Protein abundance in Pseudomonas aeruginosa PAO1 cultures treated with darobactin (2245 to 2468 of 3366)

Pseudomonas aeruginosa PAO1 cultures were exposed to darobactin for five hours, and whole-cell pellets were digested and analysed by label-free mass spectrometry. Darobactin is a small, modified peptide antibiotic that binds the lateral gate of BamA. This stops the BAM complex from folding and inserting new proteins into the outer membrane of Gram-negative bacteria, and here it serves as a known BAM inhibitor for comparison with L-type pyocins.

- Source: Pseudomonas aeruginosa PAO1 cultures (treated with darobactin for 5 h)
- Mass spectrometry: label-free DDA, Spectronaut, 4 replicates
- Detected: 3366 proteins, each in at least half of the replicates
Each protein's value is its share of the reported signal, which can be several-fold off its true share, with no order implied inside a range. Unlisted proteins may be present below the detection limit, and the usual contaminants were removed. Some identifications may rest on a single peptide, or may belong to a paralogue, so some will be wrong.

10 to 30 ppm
Anhydro-N-acetylmuramic acid kinase (anmK); Anthranilate dioxygenase small subunit (antB); Signal transduction histidine-protein kinase/phosphatase MprB (bfmS); Bifunctional ligase/repressor BirA (birA); Transcriptional regulator BrlR (brlR); Response regulator protein CarR (carR); Cytochrome c-type biogenesis protein CcmF (ccmF); protein-glutamate methylesterase (chpB); Probable chemotaxis protein (chpC); ATP-dependent Clp protease adapter protein ClpS (clpS); Precorrin-3 methylase CobJ (cobJ); Precorrin-4 C(11)-methyltransferase (cobM); Two-component response regulator, CopR (copR); Cyclic AMP (cAMP) Phosphodiesterase, CpdA (cpdA); FAD-dependent catabolic D-arginine dehydrogenase DauA (dauA); DgcA, Dimethylglycine catabolism (dgcA).
Probable deoxyguanosinetriphosphate triphosphohydrolase (dgt); ATP-dependent DNA helicase DinG (dinG); tRNA-dihydrouridine(20/20a) synthase (dusA); Secreted exoenzyme S (exoS); 3-oxoacyl-[acyl-carrier-protein] synthase 2 (fabF2); Formate dehydrogenase iron-sulfur subunit (fdnH); Fha1 (fha1); Flagellar P-ring protein (flgI); Flagellar hook-associated protein 1 (flgK); Flagellar biosynthesis protein FlhA (flhA); Flagellar motor switch protein FliG (fliG); 7,8-dihydroneopterin aldolase (folB); Glycerol uptake facilitator protein (glpF); D-glycero-beta-D-manno-heptose-1,7-bisphosphate 7-phosphatase (gmhB); Iron (III)-transport system permease HitB (hitB); Formimidoylglutamate deiminase (hutF).
D-lactate dehydrogenase (Fermentative) (ldhA); Tetraacyldisaccharide 4'-kinase (lpxK); Lysine-specific permease (lysP); Transcriptional regulator MexT (mexT); MifR (mifR); GTP 3',8-cyclase 2 (moaA2); Motility regulator (morA); MotD (motD); Transcriptional regulator MraZ (mraZ); Enolase-phosphatase E1 (mtnC); Glutamate racemase (murI); HTH-type transcriptional regulator NfxB (nfxB); Cis-aconitate porin OpdH (opdH); Probable 2-OH-lauroyltransferase (PA0011); 2-hydroxychromene-2-carboxylate isomerase (PA0118); Nucleoside-binding outer membrane protein (PA0165).
Diguanylate cyclase (PA0290); DUF2868 domain-containing protein (PA0345); Glutathione hydrolase proenzyme (PA0361); Probable oxidoreductase (PA0364); Probable transcriptional regulator (PA0436); Probable transcriptional regulator (PA0475); Probable acetyltransferase (PA0483); Probable molybdenum transport regulator (PA0487); Probable biotin biosynthesis protein bioH (PA0502); Xylose isomerase-like TIM barrel domain-containing protein (PA0550); DUF3530 family protein (PA0599); Probable HIT family protein (PA0656); RNA-directed DNA polymerase (PA0715); Probable two-component response regulator (PA0756); TenA family transcriptional regulator (PA0862); UPF0225 protein PA1039 (PA1039).
Probable short-chain dehydrogenase (PA1066); Flagellar protein FlaG (PA1093); Flagellar protein FliT (PA1096); Probable flagellar assembly protein (PA1103); Probable transcriptional regulator (PA1226); Probable transcriptional regulator (PA1283); MFS transporter (PA1305); Probable two-component response regulator (PA1335); Probable siderophore receptor (PA1365); Uncharacterized protein (PA1408); Probable decarboxylase (PA1417); Probable two-component response regulator (PA1437); Flagellar protein FliL (PA1442); DUF2802 domain-containing protein (PA1465); Probable cation-transporting P-type ATPase (PA1549); Probable oxidoreductase (PA1565).
Multifunctional fatty acid oxidation complex subunit alpha (PA1571); Biotin protein ligase C-terminal domain-containing protein (PA1595); HTH hxlR-type domain-containing protein (PA1607); Uncharacterized protein PA1624 (PA1624); Probable glutathione S-transferase (PA1655); FHA domain-containing protein (PA1665); Smr domain-containing protein (PA1675); N-acetyltransferase (PA1679); GST N-terminal domain-containing protein (PA1741); UspA domain-containing protein (PA1753); tRNA-(Ms[2]io[6]A)-hydroxylase (PA1790); SnoaL-like domain-containing protein (PA1817); DUF4354 family protein (PA1934); Uncharacterized protein (PA1939); Resistance-Nodulation-Cell Division (RND) multidrug efflux membrane fusion protein (PA2019); Helix-turn-helix domain-containing protein (PA2029).
Probable transcriptional regulator (PA2056); Probable hydrolase (PA2067); NAD-dependent epimerase (PA2176); YbaK/aminoacyl-tRNA synthetase-associated domain-containing protein (PA2301); Probable glycerophosphoryl diester phosphodiesterase (PA2352); Type VI secretion system contractile sheath small subunit (PA2365); Periplasmic protein (PA2406); Probable transcriptional regulator (PA2469); Probable two-component response regulator (PA2523); N-acetyltransferase domain-containing protein (PA2544); Probable two-component response regulator (PA2572); JmjC domain-containing protein (PA2630); Methyltransferase type 11 domain-containing protein (PA2679); Probable serine/threonine dehydratase, degradative (PA2683); HTH hxlR-type domain-containing protein (PA2713); HrgA protein (PA2730).
Uncharacterized protein (PA2731); (S)-ureidoglycine aminohydrolase cupin domain-containing protein (PA2762); Probable short-chain dehydrogenase (PA2918); Probable magnesium chelatase (PA2942); DUF4823 domain-containing protein (PA2955); Probable transcriptional regulator (PA2957); Probable hydrolase (PA2974); PilZ domain-containing protein (PA2989); MoxR family ATPase (PA3070); SSD domain-containing protein (PA3079); Calcineurin-like phosphoesterase domain-containing protein (PA3087); Uncharacterized oxidoreductase PA3106 (PA3106); Probable transcriptional regulator (PA3135); Probable permease of ABC transporter (PA3211); Probable ATP-binding component of ABC transporter (PA3212); Uncharacterized protein (PA3238).
Sel1 repeat family protein (PA3259); Probable TonB-dependent receptor (PA3268); Membrane fusion protein biotin-lipoyl like domain-containing protein (PA3304); Flagella basal body P-ring formation protein FlgA (PA3350); Major facilitator superfamily (MFS) profile domain-containing protein (PA3465); Probable transcriptional regulator (PA3508); Probable outer membrane protein (PA3526); UDP-glucose 6-dehydrogenase (PA3559); ABM domain-containing protein (PA3566); Uncharacterized protein PA3568 (PA3568); Uncharacterized isomerase PA3578 (PA3578); Putative zinc metalloprotease PA3649 (PA3649); Probable sodium/hydrogen antiporter (PA3660); Probable transcriptional regulator (PA3678); CoA transferase (PA3733); NGG1p interacting factor NIF3 (PA3762).
DUF2239 family protein (PA3765); Chloramphenicol acetyltransferase (PA3853); Glutathione S-transferase family protein (PA3855); Probable AMP-binding enzyme (PA3860); Methyltransferase type 11 domain-containing protein (PA3882); Probable permease of ABC transporter (PA3890); Probable metal transporting P-type ATPase (PA3920); Methionine ABC transporter substrate-binding protein (PA3931); Acetyltransferase PA3944 (PA3944); TIGR03862 family flavoprotein (PA3949); Probable transcriptional regulator (PA3995); UPF0250 protein PA3998 (PA3998); Methyltransferase (PA4060); Periplasmic protein-like protein (PA4118); 2,3-butanediol dehydrogenase (PA4153); Probable transcriptional regulator (PA4165).
FMN-binding negative transcriptional regulator (PA4182); Probable AMP-binding enzyme (PA4198); Probable chemotaxis transducer (PA4290); Lipid/polyisoprenoid-binding YceI-like domain-containing protein (PA4345); Metallo-beta-lactamase domain-containing protein (PA4348); Ferrous iron transport protein B (PA4358); Saccharopine dehydrogenase NADP binding domain-containing protein (PA4362); Methylated-DNA-[protein]-cysteine S-methyltransferase DNA binding domain-containing protein (PA4392); Probable acyl-CoA dehydrogenase (PA4435); Tetratricopeptide repeat protein (PA4469); Probable transcriptional regulator (PA4499); DUF4105 domain-containing protein (PA4579); Probable transcriptional regulator (PA4659); Dipeptidase (PA4677); UPF0157 protein PA4798 (PA4798); Probable heat-shock protein (PA4873).
Probable chemotaxis transducer (PA4915); Serine/threonine protein kinase (PA5006); Lipopolysaccharide kinase (PA5007); Heptose kinase (PA5008); Methyltransferase domain-containing protein (PA5115); Solute-binding protein family 3/N-terminal domain-containing protein (PA5139); UPF0149 protein PA5225 (PA5225); Acetyl-CoA hydrolase/transferase C-terminal domain-containing protein (PA5299); Ferredoxin (PA5412); HotDog ACOT-type domain-containing protein (PA5519); Probable glutamine synthetase (PA5522); Peptidoglycan D,D-transpeptidase MrdA (pbpA); Beta-ketoadipate enol-lactone hydrolase (pcaD); Pyochelin biosynthetic protein PchC (pchC); Pyruvate dehydrogenase E1 component subunit alpha (pdhA); Type IV pilus assembly protein PilC (pilC).
Glycerol-3-phosphate acyltransferase (plsB); Nicotinate phosphoribosyltransferase 2 (pncB2); Translocator outer membrane protein PopD (popD); Type 3 secretion system secretin (pscC); Phosphate-binding protein PstS (pstS); protein-tyrosine-phosphatase (ptpA); Pyoverdine export ATP-binding/permease protein PvdT (pvdT); Pyocin-S2 (pys2); 7-carboxy-7-deazaguanine synthase (queE); Acyl-homoserine lactone acylase QuiP (quiP); RecBCD enzyme subunit RecB (recB); RecBCD enzyme subunit RecC (recC); RecBCD enzyme subunit RecD (recD); DNA replication and repair protein RecF (recF); DNA helicase RecQ (recQ); 3-(3-hydroxydecanoyloxy)decanoate synthase (rhlA).
Acyl-homoserine-lactone synthase (rhlI); 23S rRNA (uracil(1939)-C(5))-methyltransferase RlmD (rlmD); Ribosomal RNA large subunit methyltransferase G (rlmG); Ribosomal large subunit pseudouridine synthase E (rluE); Ribosomal RNA small subunit methyltransferase J (rsmJ); Polyamine aminopropyltransferase 2 (speE2); Polyamine transport protein PotI (spuH); Glycine oxidase (thiO); tRNA/tmRNA (uracil-C(5))-methyltransferase (trmA); Peptidoglycan muramidase Tse3 (tse3); Type VI secretion system component TssF1 (tssF1); Sulfurtransferase TusD homolog (tusD); Urease subunit alpha (ureC); Lipopolysaccharide core heptose(I) kinase WaaP (waaP); CheW-like domain-containing protein (wspD); Xanthine dehydrogenase (xdhB).